**Homo sapiens Myosin light chain 5 (MYL5) [Q02045]**

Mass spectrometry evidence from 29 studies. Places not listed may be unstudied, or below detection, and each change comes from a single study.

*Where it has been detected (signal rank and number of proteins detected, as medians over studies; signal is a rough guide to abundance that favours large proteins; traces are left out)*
- interventricular septum  no. 24 of 5400 (1 study)
- heart  no. 36 of 4300 (2 studies, 11 to 60)
- type 1 skeletal muscle fibers  no. 28 of 1900 (1 study)
- cardiac organoids  no. 82 of 5100 (2 studies, 47 to 120)
- myocardium  no. 140 of 6000 (1 study)
- muscle-tendon tissue  no. 100 of 3000 (1 study)
- left ventricle  no. 200 of 4700 (4 studies, 12 to 830)
- heart left ventricle  no. 180 of 3100 (3 studies, 96 to 230)
- skeletal muscle  no. 370 of 2700 (7 studies, 34 to 1800)
- right ventricle myocardium  no. 460 of 2600 (1 study)
- type 2 skeletal muscle fibers  no. 460 of 1900 (1 study)
- left atrium  no. 860 of 5300 (1 study)
- right atrium  no. 1500 of 5300 (1 study)
- soleus muscle  no. 1600 of 5800 (1 study)
- skull bone marrow  no. 2400 of 4300 (1 study)
- head and neck squamous cell carcinoma tumor  no. 3700 of 9200 (1 study)
- skull  no. 2900 of 5100 (1 study)
- pelvis  no. 3100 of 5400 (1 study)

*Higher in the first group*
- immortalized human KM155C25 skeletal muscle satellite cells | differentiation day 2 (48 h) vs proliferating myoblasts (day -1) | 1.6-fold (n=3)
- immortalized human KM155C25 skeletal muscle satellite cells | differentiation day 3 (72 h) vs proliferating myoblasts (day -1) | 3.1-fold (n=3)
- immortalized human KM155C25 skeletal muscle satellite cells | differentiation day 4 (96 h) vs proliferating myoblasts (day -1) | 4.4-fold (n=3)
- primary human myotubes differentiated in culture from skeletal muscle myoblasts in serum-free medium | IGF1 supplementation vs none, day 3 of differentiation | 3.4-fold (n=4)
- primary human myotubes differentiated in culture from skeletal muscle myoblasts in serum-free medium | IGF1 supplementation vs none, day 5 of differentiation | 1.8-fold (n=4)
- primary human myotubes differentiated in culture from skeletal muscle myoblasts in serum-free medium | IGF1 supplementation vs none, day 9 of differentiation | 1.6-fold (n=4)
- primary human myotubes differentiated in culture from skeletal muscle myoblasts in serum-free medium | IGF1 supplementation vs none, day 10 of differentiation | 1.8-fold (n=4); this study has 2 more such comparisons

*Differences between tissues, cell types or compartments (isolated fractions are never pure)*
- Homo sapiens skeletal muscle fibers | fast-twitch vs slow-twitch fibers, before training | 40-fold lower (n=5)
- Homo sapiens | type 2 vs type 1 fibres, before training | 13-fold lower (n=5)